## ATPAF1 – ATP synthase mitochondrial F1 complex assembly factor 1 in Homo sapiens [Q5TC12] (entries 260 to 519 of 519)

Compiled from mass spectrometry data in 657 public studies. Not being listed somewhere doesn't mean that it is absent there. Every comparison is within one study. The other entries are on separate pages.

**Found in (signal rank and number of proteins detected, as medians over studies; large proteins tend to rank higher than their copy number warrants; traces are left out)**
- embryonic stem cells [#3600 of 7200 (5 studies, 2000 to 3900)]
- HFF-1 cells [#3600 of 7200 (2 studies, 2100 to 5100)]
- A-498 cells [#3100 of 5300 (2 studies, 1200 to 5000)]
- U-87 MG cells [#3700 of 7900 (2 studies, 3100 to 4400)]
- iPSC-derived dopaminergic neurons [#4000 of 8800 (1 study)]
- TT cells [#3800 of 8100 (1 study)]
- astrocytes [#3200 of 5600 (1 study)]
- cultured cancer cells [#3900 of 8300 (1 study)]
- neural progenitor cells [#3600 of 7300 (3 studies, 3300 to 4000)]
- Caco-2 cells (Homo sapiens with Severe acute respiratory syndrome coronavirus 2) [#3300 of 5900 (2 studies, 2900 to 3600)]
- BeWo b30 cells [#2700 of 4000 (1 study)]
- Hs 578T cells [#3200 of 5600 (2 studies)]
- NIH:OVCAR-3 cells [#3000 of 4900 (1 study)]
- diffuse intrinsic pontine glioma cells [#2700 of 4100 (1 study)]
- enteroids [#3400 of 6300 (1 study)]
- cancer-associated fibroblasts [#3500 of 6700 (2 studies, 3100 to 3900)]
- T cells [#2900 of 4400 (3 studies, 600 to 3400)]
- SW1990 cells [#3600 of 7000 (1 study)]
- Ewing sarcoma cells [#3700 of 7300 (1 study)]
- MIA PaCa-2 cells [#3400 of 6100 (7 studies, 1800 to 4300)]
- BT-20 cells [#3400 of 6000 (2 studies, 1600 to 5100)]
- MDA-MB-468 cells [#3400 of 6200 (4 studies, 2100 to 3900)]
- neural stem cells [#4000 of 8400 (2 studies, 3600 to 4500)]
- pericytes (Homo sapiens with Severe acute respiratory syndrome coronavirus 2) [#3500 of 6500 (1 study)]
- colon organoids [#3800 of 7500 (1 study)]
- cancer cell lines [#3700 of 6900 (2 studies, 3400 to 3900)]
- jejunal enteroids [#3600 of 6700 (1 study)]
- OPM-2 cells [#4000 of 8100 (1 study)]
- naive pluripotent stem cells [#2900 of 4300 (1 study)]
- SK-OV-3 cells [#3100 of 4900 (1 study)]
- H1299 cells [#3800 of 7300 (3 studies, 1100 to 4600)]
- KM12 cells [#3700 of 6700 (1 study)]
- astrocytes (Homo sapiens with Human immunodeficiency virus 1 with Severe acute respiratory syndrome coronavirus 2) [#3300 of 5600 (1 study)]
- A673 cells [#3600 of 6300 (1 study)]
- AC16 cells [#3600 of 6500 (2 studies, 3200 to 4000)]
- LP-1 cells [#4100 of 8100 (1 study)]
- NALM-6 cells [#4100 of 8100 (1 study)]
- EBC-1 cells [#3800 of 7100 (1 study)]
- Huh7 xenograft tumor (Homo sapiens with Mus musculus) [#3000 of 4400 (1 study)]
- HCCLM3 cells [#3400 of 5800 (1 study)]
- MCF10A cells [#3800 of 7200 (5 studies, 3400 to 4500)]
- H441 cells [#4000 of 7700 (2 studies, 3400 to 4500)]
- HPNE cells [#3200 of 4900 (1 study)]
- astrocytes (Homo sapiens with Severe acute respiratory syndrome coronavirus 2) [#3400 of 5600 (1 study)]
- cerebral organoids [#3400 of 5400 (2 studies, 2500 to 4200)]
- iPSC-derived cardiac cells [#3800 of 6800 (1 study)]
- SK-MEL-28 cells [#4800 of 11000 (1 study)]
- NCI-H1568 cells [#3900 of 7200 (1 study)]
- AsPC-1 cells [#3800 of 6700 (1 study)]
- skull [#3300 of 5100 (1 study)]
- NCI-H1975 cells [#4200 of 7900 (1 study)]
- microglia [#4000 of 7200 (1 study)]
- fibroblasts [#4000 of 7200 (2 studies, 3600 to 4300)]
- pelvis [#3500 of 5400 (1 study)]
- bladder cancer cell lines [#3300 of 4900 (1 study)]
- fibroblasts (Homo sapiens with Human betaherpesvirus 5) [#3900 of 6900 (1 study)]
- HEL cells [#3500 of 5500 (1 study)]
- lung tumor [#3900 of 6600 (3 studies, 1100 to 4100)]
- SUM159PT cells [#3600 of 5500 (3 studies, 2900 to 3600)]
- breast tumor [#3900 of 6700 (1 study)]
- testis [#3600 of 5700 (1 study)]
- Ramos cells [#3600 of 5500 (2 studies, 3000 to 4200)]
- valve interstitial cells [#4200 of 7600 (1 study)]
- leukemic stem/progenitor cells [#4300 of 7800 (1 study)]
- HEL92.1.7 cells [#3700 of 5800 (1 study)]
- iPSC-derived retinal pigment epithelium [#4200 of 7600 (1 study)]
- COR-L24 cells [#4500 of 8500 (1 study)]
- MCF7 and T47D cells [#4200 of 7400 (1 study)]
- A549-hACE2 cells [#4000 of 6700 (1 study)]
- esophagus [#3700 of 5900 (2 studies, 3700 to 3800)]
- liver metastasis [#4100 of 7000 (1 study)]
- SK-MEL-147 cells [#4400 of 8000 (1 study)]
- H460 cells [#4000 of 6500 (1 study)]
- A549 cells (Homo sapiens with Influenza B virus) [#3600 of 5300 (1 study)]
- medulloblastoma [#4300 of 7700 (2 studies, 3700 to 4900)]
- OVCAR-8 cells [#3900 of 6300 (2 studies, 3800 to 4100)]
- iPSC-derived microglia [#4000 of 6700 (2 studies, 3500 to 4600)]
- iPSC-derived endothelial cells [#4100 of 6700 (1 study)]
- dermal fibroblasts [#3900 of 6200 (4 studies, 3500 to 5400)]
- ARPE-19 cells [#4500 of 8300 (1 study)]
- DKFZ-BT66 cells [#3800 of 5700 (1 study)]
- exocrine pancreas [#4100 of 6700 (1 study)]
- SH-SY5Y cells [#4300 of 7500 (9 studies, middle half 4200 to 4600)]
- hESC-derived organoids [#4200 of 7200 (1 study)]
- iPSC-derived neuronal cells [#4400 of 7600 (1 study)]
- Panc 10.05 cells [#3700 of 5500 (1 study)]
- MDA-MB-231 cells [#3900 of 6100 (8 studies, middle half 3000 to 4700)]
- A549-hACE2 cells (Homo sapiens with Severe acute respiratory syndrome coronavirus 2) [#4100 of 6700 (1 study)]
- SK-MEL-2 cells [#4100 of 6600 (1 study)]
- HaCaT cells (Homo sapiens with Human alphaherpesvirus 1) [#3900 of 5800 (1 study)]
- SIG-M5 cells [#3900 of 5800 (1 study)]
- 1BR3-hTERT cells [#4400 of 7400 (1 study)]
- retinal pigment epithelium [#4300 of 7100 (1 study)]
- mobilized peripheral blood CD34+ cells [#4700 of 8300 (1 study)]
- LS1034 cells [#4600 of 7900 (1 study)]
- osteosarcoma cells [#4400 of 7100 (1 study)]
- choroid plexus organoids [#4200 of 6300 (1 study)]
- LPS141 cells [#4300 of 6600 (1 study)]
- DKFZ-BT40 cells [#3900 of 5600 (1 study)]
- VL-17A cells [#4100 of 6100 (1 study)]
- MEL202 R625G-DEG cells [#4700 of 7900 (1 study)]
- mesenchymal stem cells [#4500 of 7200 (2 studies, 4000 to 4900)]
- colon cancer cells [#4100 of 6100 (1 study)]
- RC-K8 cells [#4700 of 7800 (1 study)]
- HFFF-TERT fibroblasts (Homo sapiens with Human betaherpesvirus 5) [#4400 of 7000 (2 studies, 4000 to 4800)]
- hippocampal graft (Homo sapiens with Mus musculus) [#4600 of 7600 (1 study)]
- liver sinusoidal endothelial cells [#4400 of 6800 (1 study)]
- SKOV3-IP1 cells [#4200 of 6300 (1 study)]
- transplanted colon organoids [#4300 of 6700 (1 study)]
- RS4;11 cells [#4000 of 5800 (1 study)]
- liver spheroids [#4100 of 5900 (1 study)]
- tumor [#4200 of 6200 (1 study)]
- DU145 cells [#4200 of 6200 (2 studies)]
- proximal tubular epithelial cells [#4300 of 6400 (1 study)]
- hepatic stellate cells [#4300 of 6400 (1 study)]
- lung [#5100 of 8800 (3 studies, 2600 to 6800)]
- prostate cancer organoids [#4600 of 7100 (1 study)]
- placenta barrier model [#4600 of 7000 (1 study)]
- bone marrow mesenchymal stem cells [#4600 of 7100 (1 study)]
- 1321N1 cells [#5700 of 11000 (1 study)]
- foreskin fibroblasts [#4700 of 7200 (1 study)]
- SNU-C5 cells (Homo sapiens with Escherichia coli) [#5300 of 9100 (1 study)]
- breast [#4500 of 6600 (2 studies, 4000 to 5000)]
- IMR-90 cells [#4800 of 7500 (1 study)]
- lung adenocarcinoma cells [#4700 of 7100 (2 studies, 3700 to 5600)]
- BJ-5ta cells [#4500 of 6400 (1 study)]
- HUVEC [#5100 of 8500 (3 studies, 4000 to 5900)]
- SNU-C5 cells [#5000 of 8000 (1 study)]
- kidney tubular epithelial cells [#5400 of 9200 (1 study)]
- giant cell tumor of bone cells [#4700 of 7000 (1 study)]
- brain endothelial cells [#5200 of 8500 (1 study)]
- lentoid bodies [#5300 of 8700 (1 study)]
- aortic endothelial cells [#5400 of 8600 (1 study)]
- kidney endothelial cells [#5400 of 8500 (1 study)]
- lung endothelial cells [#5400 of 8500 (1 study)]
- Merkel cell carcinoma xenograft tumor (Homo sapiens with Mus musculus) [#6100 of 11000 (1 study)]
- iPSC-derived astrocytes (Homo sapiens with JC polyomavirus) [#5200 of 7600 (1 study)]
- OCI-Ly1 cells [#5300 of 7900 (1 study)]
- endothelial colony forming cells [#5500 of 8300 (1 study)]
- KCNR cells [#5600 of 8700 (1 study)]
- D283 Med cells [#5900 of 9600 (1 study)]
- liver endothelial cells [#5600 of 8400 (1 study)]
- cardiac endothelial cells [#5600 of 8400 (1 study)]
- blood outgrowth endothelial cells [#5800 of 8300 (1 study)]
- head and neck squamous cell carcinoma tumor [#6300 of 9200 (1 study)]

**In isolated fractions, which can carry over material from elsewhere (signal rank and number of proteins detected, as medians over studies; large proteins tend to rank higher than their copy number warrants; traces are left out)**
- MIA PaCa-2 cells, cell surface [#170 of 1300 (1 study)]
- HEK293T cells, mitochondria [#330 of 2800 (3 studies, 330 to 420)]
- HEK293F cells, microsomes [#620 of 3500 (1 study)]
- HEK293 cells, mitochondria [#580 of 3100 (6 studies, 280 to 2000)]
- SH-SY5Y cells, mitochondria [#610 of 3000 (1 study)]
- cerebral cortex, sarkosyl-insoluble fraction [#500 of 1800 (1 study)]
- HAP1 cells, mitochondria [#750 of 2700 (1 study)]
- PC-3 cells, membranes [#980 of 4600 (1 study)]
- U2OS cells, mitochondrial membranes [#1100 of 3600 (1 study)]
- angular gyrus, sarkosyl-insoluble fraction [#1700 of 7500 (1 study)]
- HEK293 cells, soluble fraction [#1300 of 4200 (1 study)]

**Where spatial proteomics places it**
- mitochondrion [U2OS cells, NCI-H1975 cells, NCI-H2009 cells, Flp-In 293 cells, MRC-5 cells, fibroblasts, liver, HEK293 cells, THP-1 cells, iNeurons, CFBE41o- cells, A549 cells]
- mitochondrial matrix [HEK293 cells, HCC827 cells, NCI-H322 cells, U251 cells]

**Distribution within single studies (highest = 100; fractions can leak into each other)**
- SK-BR-3 cells 100, MCF7 cells 56, LCC2 cells 55, HCC70 cells 53, down to HCC1187 cells 41
- T47D cells 100, MDA-MB-157 cells 78, CAL-51 cells 73, MCF7 cells 66, down to BT-20 cells 53
- hepatocytes 100, liver sinusoidal endothelial cells 16, Kupffer cells 10, hepatic stellate cells 5
- embryoid bodies 100, induced pluripotent stem cells 91, foreskin fibroblasts 57
- HT-29 cells 100, induced pluripotent stem cells 58, RKO cells 48
- SET-2 cells 100, THP-1 cells 72, HEL92.1.7 cells 52, SIG-M5 cells 44, down to MV4-11 cells 10
- SK-MEL-1 cells 100, SH-4 cells 77, SK-MEL-3 cells 66, G-361 cells 62, down to RPMI-7951 cells 32
- RPMI-8402 cells 100, MOLT-4 cells 78, COG-LL-332h cells 77, CCRF-SB cells 76, down to 697 cells 19
- KYSE-270 cells 100, SU.86.86 cells 67, TT cells 39, COR-L24 cells 29
- induced pluripotent stem cells 100, HUVEC 28, iPSC-derived endothelial cells 27
- HEK293T cells 100, CAL-33 cells 64, Jurkat cells 56, SK-N-AS cells 40
- HEK293T cells 100, HCT116 cells 40, RPE1 cells 39, U2OS cells 32
- HuH-1 cells 100, HLE cells 78, HLF cells 74, HepG2 cells 67, down to Hep3B cells 20
- BLM cells 100, NCI-H1975 cells 66, LPS141 cells 64, SK-MEL-2 cells 62, down to NCI-H2030 cells 25
- HPAC cells 100, MIA PaCa-2 cells 82, PANC-1 cells 61, SW1990 cells 56, down to Panc 10.05 cells 42
- HuH-1 cells 100, HLE cells 78, HLF cells 73, HepG2 cells 66, down to Hep3B cells 20
- OVSAHO cells 100, CaOV3 cells 91, KURAMOCHI cells 53, IGROV1 cells 46, down to SK-OV-3 cells 28
- fractions of neural stem cells: cytosol 100, whole 86, nucleus 39
- fractions of MDA-MB-231 cells: motile vesicles 100, blebbisomes 49, large extracellular vesicles 23, small extracellular vesicles 3

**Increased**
- 22Rv1 prostate cancer cells vs benign RWPE-1 cells, both in MEM [human 22Rv1 prostate cancer cells vs human RWPE-1 benign prostate epithelial cells]: 3-fold (n=3)
- PR8 virus with NS1 F103/M106 infection vs mock [human A549 cells]: 1.5-fold (n=6)
- EBV infection (2 days) vs uninfected [primary B cells isolated from human peripheral blood and cultured]: 1.7-fold (n=3)
- EBV infection (4 days) vs uninfected [primary B cells isolated from human peripheral blood and cultured]: 2-fold (n=3)
- FBL knockdown vs scrambled control, 48 h [cultured human cells]: 1.5-fold (n=3)
- FBL knockdown vs scrambled control, 96 h [cultured human cells]: 1.9-fold (n=3)
- rosiglitazone vs solvent control [adipocytes differentiated in culture from stromal vascular fraction cells of human subcutaneous adipose tissue]: 4.9-fold (n=7)
- invasive carcinoma vs FOXJ1-negative epithelium [laser-microdissected epithelial cells from human fallopian tube lesions and high-grade serous carcinoma]: 1.6-fold (n=6)
- gefitinib-resistant HCC827/GR vs parental HCC827 [human HCC827 lung adenocarcinoma cells]: 1.6-fold (n=3)
- 14 days on 2D polystyrene vs day 0 [CD34-positive hematopoietic stem cells from mobilized peripheral blood of healthy donors, expanded in vitro]: 1.6-fold (n=4)
- day 11 vs day 7 of culture [human hematopoietic stem cells cultured ex vivo]: 5.6-fold (n=4)
- narciclasine (24 h) vs DMSO [human HMC3 microglial cells]: 1.6-fold (n=3)
- Torin2 (24 h) vs DMSO [human HMC3 microglial cells]: 2-fold (n=3)
- day 8 vs day 0 of neuronal differentiation [H9 human embryonic stem cells differentiating into induced neurons by NGN2 induction]: 1.4-fold (n=2)
- day 10 vs day 0 of neuronal differentiation [H9 human embryonic stem cells differentiating into induced neurons by NGN2 induction]: 1.3-fold (n=2)
- passage 0 vs day 17 of differentiation [human induced pluripotent stem cells differentiated into keratinocytes in culture]: 1.5-fold (n=5)
- day 17 of differentiation vs day 0 iPSCs [human Ff-I01 iPSCs differentiated into hepatocyte-like cells in 2D culture]: 1.9-fold (n=2)
- LNCaP prostate cancer cells vs benign RWPE-1 cells, both in MEM [human LNCaP prostate cancer cells vs human RWPE-1 benign prostate epithelial cells]: 2.3-fold (n=3)
- E14 (1 µM, 18 h) vs DMSO [human MM.1S multiple myeloma cells]: 1.5-fold (n=4)
- ALKAL2 with lorlatinib vs ALKAL2 alone, 24 h [human NB1 neuroblastoma cells]: 1.3-fold (n=2)
- 5 uM brequinar (24 h) vs DMSO [human PaTu-8902 pancreatic cancer cells]: 1.3-fold (n=3)
- long-term endurance training vs untrained, in men [vastus lateralis skeletal muscle of adult men]: 1.3-fold (n=9)
- 8 weeks of endurance training (resting biopsy) vs baseline resting [vastus lateralis muscle biopsies of sedentary adults with overweight or obesity]: 1.7-fold (n=25)
- H2O2 (60 min) vs untreated [chromatin fraction of human U2OS cells]: quantified only in H2O2 60 min (n=4)
- reconditioning with whole blood vs decellularized [tissue-engineered human veins]: 1.4-fold (n=15)
- etoposide-resistant WERI-ETOR vs parental WERI-RB1 [human WERI-RB1 retinoblastoma cells]: 1.7-fold (n=5)

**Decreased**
- PeS-9 (4 µM, 48 h) vs DMSO vehicle [human 22Rv1 prostate cancer cells]: 2.1-fold (n=3)
- c9+FTLD-TDP vs healthy control [brain tissue from human donors]: 2.3-fold (n=10)
- day 43 vs day 0 of differentiation [human cerebral organoids derived from stem cells]: 1.4-fold (n=4)
- day 70 vs day 0 of differentiation [human cerebral organoids derived from stem cells]: 1.8-fold (n=4)
- day 120 vs day 0 of differentiation [human cerebral organoids derived from stem cells]: 2.1-fold (n=4)
- embryoid body differentiation vs undifferentiated stem cells [embryoid bodies differentiated from human HS980 embryonic stem cells vs human HS980 embryonic stem cells]: 1.5-fold (n=3)
- cerebral amyloid angiopathy vs non-demented controls (Braak 0-3) [frontal cortex tissue homogenates from human donors]: 1.5-fold (n=5)
- 40 µM berberine vs DMSO control [human HCT116 colon cancer cells]: quantified only in control (n=3, technical repeats)
- MRPS31 knockout vs wild type [human HEK293 cells]: 2.1-fold (n=4)
- ATP5F1B knockout vs wild type [human HEK293 cells]: 1.9-fold (n=3)
- ATPAF1, ATPAF2 and FMC1 triple knockout vs wild type [mitoplasts from human HEK293 cells]: 15-fold (n=2)
- additional ATPAF1 deletion vs no further deletion [mitoplasts from HEK293 cells lacking ATP synthase subunit c and OSCP]: 10-fold (n=2)
- PSTK knockout vs wild type [human HT-1080 cells]: 2.1-fold (n=5)
- day 7 vs day 0 of differentiation [human imBMEP-A immortalized bone marrow erythroid progenitor cells]: 5.1-fold (n=8)
- hydrogen peroxide (2 h, lysed 24 h later) vs untreated [proliferative early-passage human IMR90 lung fibroblasts]: 1.6-fold (n=3)
- induced hepatocytes vs iPSCs, both control [induced hepatocytes differentiated from human iPSCs in culture vs human induced pluripotent stem cells]: 1.6-fold (n=5)
- iPSC-derived endothelial cells (day 21) vs undifferentiated iPSCs [human iPSC-derived endothelial cells vs human induced pluripotent stem cells]: 3.4-fold (n=3)
- day 17 of differentiation vs day 0 [human induced pluripotent stem cells differentiated into keratinocytes in culture]: 2.4-fold (n=5)
- day 4 of differentiation vs day 0 iPSCs [human Ff-I01 iPSCs differentiated into hepatocyte-like cells in 2D culture]: 1.7-fold (n=2)
- erdafitinib-resistant vs parental [human JMSU1 bladder cancer cells]: 1.6-fold (n=3)
- heat shock (1 h recovery) vs mock shock [NP-40-soluble proteins of human K562 cells]: 1.4-fold (n=3)
- heat shock (2 h recovery) vs mock shock [NP-40-soluble proteins of human K562 cells]: 1.4-fold (n=3)
- TGF-β1 (10 days) vs untreated [human MCF10A cells]: 2.2-fold (n=2)
- TR-57 (150 nM, 48 h) vs DMSO vehicle [human MDA-MB-231 triple-negative breast cancer cells]: 2.2-fold (n=11)
- JWJ-01-306 (5 days) vs DMSO [human pancreatic ductal adenocarcinoma cells]: 1.7-fold (n=3)
- sotorasib plus JWJ-01-306 vs sotorasib alone (5 days) [human pancreatic ductal adenocarcinoma cells]: 1.8-fold (n=3)
- compound T (48 h) vs DMSO [human PC3 cells]: 1.5-fold (n=3)
- palbociclib 6 days vs 2 days [human RPE1 cells arrested in G1 with palbociclib]: 2.1-fold (n=3)
- palbociclib alone (enlarged) vs palbociclib plus Torin1 for 6 days [human RPE1 cells arrested in G1 with palbociclib]: 2.1-fold (n=3)
- 10 µM TBBPA vs DMSO (8 days) [in vitro differentiated human SGBS adipocytes]: 1.9-fold (n=4)

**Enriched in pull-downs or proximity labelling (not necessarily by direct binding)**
- TOM20-miniTurbo BioID vs CPT1A-miniTurbo BioID control [streptavidin pull-downs of biotinylated proteins from human HCT116 cells expressing endogenous miniTurbo fusions]: 8.4-fold (n=2)
- MTS-APEX2 labelling pull-down vs negative control [streptavidin pull-downs of biotin-labelled proteins from human HEK293 cells expressing mitochondrial matrix-targeted APEX2]: quantified only in MTS-APEX2 (n=3)
- K57A-Rlig1 pull-down vs bead control, menadione-treated cells [pull-downs with recombinant K57A-Rlig1 from lysates of human HEK293 Rlig1-knockout cells vs pull-downs with beads alone from lysates of human HEK293 Rlig1-knockout cells]: 3.4-fold (n=3)
- GlcNAz labeling vs no GlcNAz [GlcNAz click-chemistry pull-downs from human HEK293T cells]: 6.3-fold (n=3)
- TRMT112-BirA* pull-down vs BirA* alone [BioID streptavidin pull-downs from human HEK293T cells]: quantified only in TRMT112 WT (n=5)

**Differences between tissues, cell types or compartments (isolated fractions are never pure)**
- membrane/organelle fraction vs cytosol, resting cells [Homo sapiens CD4+ T cells]: 3.2-fold higher (n=3)
- nucleus vs cytoplasm in mock-infected cells [Homo sapiens cultured cells]: 3-fold lower (n=4)
- fibroblasts vs iPSCs [Homo sapiens]: 1.6-fold lower (n=3)
- foreskin fibroblasts vs H9 embryonic stem cells [Homo sapiens]: 1.3-fold lower (n=3)
- foreskin fibroblasts vs HS980 embryonic stem cells [Homo sapiens]: 1.5-fold lower (n=3)
- nuclear fraction vs cytoplasmic fraction [Homo sapiens HEK293F cells]: 3.7-fold lower (n=4)
- hepatic stellate cells vs hepatocytes [Homo sapiens]: 12-fold lower (n=3)
- HepG2 cells vs PH5CH hepatocytes [Homo sapiens]: 1.5-fold higher (n=3)
- HLE cells vs PH5CH hepatocytes [Homo sapiens]: 1.8-fold higher (n=3)
- HT-29 cells vs iPSCs [Homo sapiens]: 1.7-fold higher (n=3)
- HUVECs vs iPSCs [Homo sapiens]: 3.5-fold lower (n=3)
- hiPS cells vs HEK293 cells, both carrying inducible KRAB-dCas9 [Homo sapiens]: 4.6-fold lower (n=3)
- KURAMOCHI vs OVSAHO cells [Homo sapiens]: 1.8-fold lower (n=6)
- KURAMOCHI vs NIHOVCAR3 cells [Homo sapiens]: 1.7-fold higher (n=6)
- KURAMOCHI vs CAOV3 cells [Homo sapiens]: 1.7-fold lower (n=6)
- liver sinusoidal endothelial cells vs hepatocytes [Homo sapiens]: 6.3-fold lower (n=3)
- MoVes vs small EVs [extracellular vesicles from human MDA-MB-231 breast cancer cells]: 36-fold higher (n=3)
- nucleus vs whole cell input [human neural stem cells]: 2.2-fold lower (n=4)
- nucleus vs cytosol [human neural stem cells]: 2.6-fold lower (n=4)
- islets vs exocrine tissue, non-pregnant [Homo sapiens]: 1.6-fold higher (n=6)

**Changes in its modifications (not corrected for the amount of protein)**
- S40 phosphorylation (Q5TC12): 30 min anti-IgM stimulation vs unstimulated, both with DMSO solvent [human BL-2 Burkitt lymphoma cells]: 1.7-fold lower (n=2)
- S40 phosphorylation (Q5TC12): 10% serum (10 min) vs untreated [human DLD-1 cells]: 1.8-fold lower (n=4)